## TMC6 (Transmembrane channel-like protein 6) in Homo sapiens

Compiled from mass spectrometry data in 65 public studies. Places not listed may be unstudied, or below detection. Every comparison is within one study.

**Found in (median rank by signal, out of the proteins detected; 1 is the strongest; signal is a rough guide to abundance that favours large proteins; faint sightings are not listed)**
• OPM-2 cells  #1400 of 8100 (1 study)
• NCI-H929 cells  #2000 of 8500 (1 study)
• blood  #1300 of 3400 (1 study)
• LP-1 cells  #2500 of 8100 (1 study)
• blood neutrophils  #2200 of 3800 (7 studies, 1500 to 2700)
• JJN-3 cells  #3400 of 8400 (1 study)
• VL-17A cells  #3100 of 6100 (1 study)
• blastocyst  #3000 of 5800 (1 study)
• neutrophils  #3000 of 5000 (1 study)
• MM.1S cells  #3800 of 6900 (4 studies, 3000 to 3900)
• white matter  #4000 of 6900 (1 study)
• colon organoids  #4300 of 7500 (1 study)
• OVCAR-3 cells  #4700 of 8700 (2 studies, 4500 to 4900)
• vertebra  #3900 of 5700 (1 study)
• CD4+ T cells  #4700 of 7700 (2 studies, 4500 to 4800)
• K562 cells  #4300 of 6600 (2 studies, 3000 to 5600)
• MV4-11 cells  #4900 of 8400 (2 studies, 4300 to 5600)
• cultured cancer cells  #5000 of 8300 (1 study)
• U937 cells  #4800 of 7300 (1 study)
• HT-29 cells  #5500 of 9400 (2 studies, 5100 to 5800)
• microglia  #4900 of 7200 (1 study)
• OCI-Ly1 cells  #5400 of 7900 (1 study)
• SU.86.86 cells  #5400 of 7900 (1 study)
• MEL202 R625G-DEG cells  #5400 of 7900 (1 study)
• lung  #6000 of 8800 (1 study)
• iPSC-derived macrophages  #6200 of 9100 (1 study)
• PSN1 cells  #6200 of 8900 (1 study)

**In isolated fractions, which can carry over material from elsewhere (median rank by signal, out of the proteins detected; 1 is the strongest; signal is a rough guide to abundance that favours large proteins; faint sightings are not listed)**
• RPMI 8226 cells, cell surface  #200 of 2900 (2 studies)
• natural killer cells, extracellular vesicles  #120 of 700 (1 study)
• myeloma cell lines, cell surface  #130 of 850 (1 study)
• regulatory T cells, extracellular vesicles  #180 of 840 (1 study)
• SEM cells, cell surface  #330 of 2400 (1 study)
• plasma cells, cell surface  #430 of 3500 (1 study)
• PLB-985 cells, extracellular vesicles (Homo sapiens with Aspergillus fumigatus)  #360 of 1500 (1 study)
• MM.1S cells, cell surface  #510 of 2900 (1 study)
• ARH-77 cells, cell surface  #520 of 2500 (1 study)
• EBV B lymphoblastoid cells, cell surface  #550 of 2700 (1 study)
• PLB-985 cells, extracellular vesicles  #400 of 1400 (1 study)
• TOM-1 cells, cell surface  #560 of 2300 (1 study)
• KOPN-8 cells, cell surface  #550 of 2100 (1 study)
• Jurkat cells, extracellular vesicles  #740 of 3600 (1 study)
• L363 cells, cell surface  #700 of 3000 (1 study)
• SUP-B15 cells, cell surface  #630 of 2300 (1 study)
• RS4;11 cells, cell surface  #770 of 2600 (1 study)

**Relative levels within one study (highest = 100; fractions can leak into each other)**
• SK-BR-3 cells 100, LCC2 cells 40, HCC1937 cells 39, HCC70 cells 37, down to HCC1187 cells 26
• SEM cells cell surface 100, EBV B lymphoblastoid cells cell surface 52, TOM-1 cells cell surface 43, KOPN-8 cells cell surface 36, down to REH cells cell surface 10
• TALL-104 cells 100, COG-LL-355h cells 91, P12-ICHIKAWA cells 79, ALL-SIL cells 75, down to MOLT-4 cells 20
• fractions of MDA-MB-231 cells: small extracellular vesicles 100, large extracellular vesicles 71, blebbisomes 32, motile vesicles 28

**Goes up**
• 7 days storage vs immediate processing, citrate tube, in large extracellular vesicles isolated from blood plasma of healthy adults: 25× (n=3)
• Torin plus ATR inhibitor vs Torin alone, in cultured human cells (FamC set): 1.8× (n=4)
• 25 µM mitragynine (24 h) vs DMSO vehicle, in human HT-29 colorectal adenocarcinoma cells: 1.7× (n=5)
• 50 µM mitragynine (24 h) vs DMSO vehicle, in human HT-29 colorectal adenocarcinoma cells: 1.8× (n=5)
• day 7 of differentiation vs day 0 iPSCs, in human Ff-I01 iPSCs differentiated into hepatocyte-like cells in 2D culture: 3.5× (n=3)
• day 9 of differentiation vs day 0 iPSCs, in human Ff-I01 iPSCs differentiated into hepatocyte-like cells in 2D culture: 3.1× (n=3)
• day 11 of differentiation vs day 0 iPSCs, in human Ff-I01 iPSCs differentiated into hepatocyte-like cells in 2D culture: 3.4× (n=3)
• day 13 of differentiation vs day 0 iPSCs, in human Ff-I01 iPSCs differentiated into hepatocyte-like cells in 2D culture: 5× (n=3); this study has 2 more such comparisons
• pitavastatin (24 h) vs DMSO, in BRAF-inhibitor resistant cells, in human K029A melanoma cells: 1.4× (n=3)
• MYLIP knockdown vs non-targeting control, in lysosomes isolated by Lyso-IP from human K562 CRISPRi cells (total lysosomal extract): 1.6× (n=3)
• ATP6V1E1 knockdown vs non-targeting control, in lysosomes isolated by Lyso-IP from human K562 CRISPRi cells (total lysosomal extract): 2× (n=3)
• DOT1L inhibitor plus EZH2 inhibitor vs DMSO, in human OCI-Ly18 diffuse large B cell lymphoma cells: quantified only in Combination (n=4)
• DOT1L inhibitor plus EZH2 inhibitor vs DMSO, in human SU-DHL-6 diffuse large B cell lymphoma cells: 1.6× (n=4)
• 1 nM R1881 for 28 h vs DMSO, in human VCaP prostate cancer cells after 2 days in hormone-deprived medium: 1.9× (n=3)

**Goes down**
• EBV infection (4 days) vs uninfected, in primary B cells isolated from human peripheral blood and cultured: 1.5× (n=3)
• EBV infection (7 days) vs uninfected, in primary B cells isolated from human peripheral blood and cultured: 1.5× (n=3)
• CB039 (24 h) vs DMSO, in human HCT-116 colon cancer cells: 2.1× (n=4)
• CB093 (24 h) vs DMSO, in human HCT-116 colon cancer cells: 2.1× (n=4)
• 10 µM DUBTAC A1 (48 h) vs DMSO, in human Huh7 cells: 2.1× (n=3)
• chronic BRAF-inhibitor resistant vs parental, both DMSO-treated, in human K029A melanoma cells: 3.7× (n=3)
• CDS2 knockout vs control sgRNA, in human K562 leukemia cells: 2.5× (n=4)
• large cell neuroendocrine carcinoma vs adenocarcinoma, in early-stage non-small cell lung cancer tumours: 1.5× (n=10)
• stimulation (anti-CD3/CD28, IL-12, IL-18, 18 h) vs IL-2 only, in IL-2 expanded human MAIT cells isolated from blood and cultured: 1.6× (n=4)
• doxycycline-induced CDS2 knockout vs DMSO vehicle, in human MP41 uveal melanoma cells expressing Cas9 with a doxycycline-inducible CDS2 sgRNA: 1.4× (n=3)
• IFN-γ (24 h) vs no IFN-γ, both with negative control siRNA, in human NCI-H1944 lung adenocarcinoma cells: 1.5× (n=3)
• IFN-γ (48 h) vs no IFN-γ, both with negative control siRNA, in human NCI-H1944 lung adenocarcinoma cells: 1.8× (n=3)
• doxycycline-induced CDS2 knockout vs DMSO vehicle, in human OMM2.5 uveal melanoma cells expressing Cas9 with a doxycycline-inducible CDS2 sgRNA: 1.5× (n=3)
• JNJ-64619178 plus indisulam (96 h) vs DMSO, in human PSN1 pancreatic cancer cells: 1.6× (n=8)

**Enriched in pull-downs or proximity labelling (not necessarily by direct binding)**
• GFP-TSPN6 pull-down vs GFP alone, in anti-GFP pull-downs from human MCF-7 cells overexpressing GFP-tagged proteins vs anti-GFP pull-downs from human MCF-7 cells overexpressing GFP: quantified only in GFP-TSPN6 (n=4)

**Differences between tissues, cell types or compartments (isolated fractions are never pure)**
• membrane/organelle fraction vs cytosol, resting cells, in Homo sapiens CD4+ T cells: 3.1× higher (n=3)
• 30,000 g pellet vs 10,000 g pellet, in extracellular vesicles from conditioned medium of human Jurkat cells: 2.4× higher (n=3)
• 100,000 g pellet vs 10,000 g pellet, in extracellular vesicles from conditioned medium of human Jurkat cells: 5× higher (n=3)
• MoVes vs small EVs, in extracellular vesicles from human MDA-MB-231 breast cancer cells: 3.4× lower (n=3)

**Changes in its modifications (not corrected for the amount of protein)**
• S63 phosphorylation (Q7Z403): 10% serum (10 min) vs untreated, in human HaCaT cells: 88× lower (n=4)